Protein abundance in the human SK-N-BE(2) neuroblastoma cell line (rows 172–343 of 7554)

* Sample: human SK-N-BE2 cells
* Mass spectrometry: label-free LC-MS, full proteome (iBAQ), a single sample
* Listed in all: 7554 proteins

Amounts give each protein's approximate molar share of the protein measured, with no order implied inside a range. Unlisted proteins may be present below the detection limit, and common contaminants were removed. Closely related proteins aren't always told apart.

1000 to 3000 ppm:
* ACAT1
* ALDH7A1
* ARF1/ARF3
* ATP5MK
* CAPZB
* CCT7
* COX5B
* ETFB
* GDI2
* H3C15/H3-4/H3-3A/…
* PDIA4
* PHB1
* PSMA3
* RAB7A
* RPL11
* RPL8
* SNRPE
* UBE2I
* UBE2L3
* XRCC5
* YWHAB

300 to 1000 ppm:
* ACO2
* ACP1
* ACTR2
* AKR1B1
* ANP32B
* ANP32E
* APRT
* ARPC5
* ASS1
* ATIC
* ATP5F1D
* ATP5F1EP2/ATP5F1E
* ATP5MG
* CAP1
* CBR1
* CCT2
* CCT3
* CCT4
* CCT5
* CLTC
* CPSF6
* CS
* CTTN
* DARS1
* DDC
* DDT/DDTL
* DPM3
* DPYSL3
* DUT
* EDF1
* EEF1B2
* EEF1D
* EIF2S3/EIF2S3B
* EIF3F
* EIF3K
* ERH
* ETFA
* FAU
* FDPS
* FKBP4
* FUBP1
* GANAB
* GARS1
* GLO1
* GNB1
* GOT2
* H2BC4/H2BC12L/H2BC12
* HADHA
* HK1
* HNRNPAB
* HNRNPC
* HNRNPH1
* HNRNPL
* HSD17B10
* HSP90AA1
* IDH2
* ILF2
* ISOC1
* KARS1
* KHDRBS1
* KPNB1
* LCP1
* LMNA
* LRPPRC
* LRRC59
* LSM6
* MAPRE1
* MARCKSL1
* MCM7
* MTHFD1
* MYL6
* NAP1L4
* NDUFA4
* NEDD8
* NUDT5
* NUTF2
* P4HB
* PA2G4
* PABPC1/PABPC3
* PAFAH1B2
* PAK2
* PARP1
* PDCD5
* PDCD6IP
* PDIA6
* PFDN5
* PFDN6
* PGLS
* PPA1
* PRDX5
* PRDX6
* PRKCSH
* PRPH
* PSMA1
* PSMA4
* PSMA6
* PSMA7
* PSMB1
* PSMB2
* PSMB5
* PSME2
* PTGES3
* RAB11B
* RAB1A
* RAB5C
* RACK1
* RAD23B
* RANBP1
* RCC2
* RPL18A
* RPL21
* RPL3
* RPL32
* RPL37A
* RPN1
* RPS12
* RPS17
* RPS23
* RPS26/RPS26P11
* RPS27L
* RPS7
* RUVBL1
* RUVBL2
* SARNP
* SEPTIN2
* SEPTIN7
* SET
* SFN
* SHMT2
* SLC25A3
* SLIRP
* SNRPD2
* SNRPD3
* SRSF2
* SRSF3
* SRSF6
* SSB
* STIP1
* SUB1
* TALDO1
* TCP1
* TFRC
* TPM3
* TRAP1
* TUBB2B
* TUBB3
* TUFM
* UBA1
* VARS1
* VDAC1
* VIM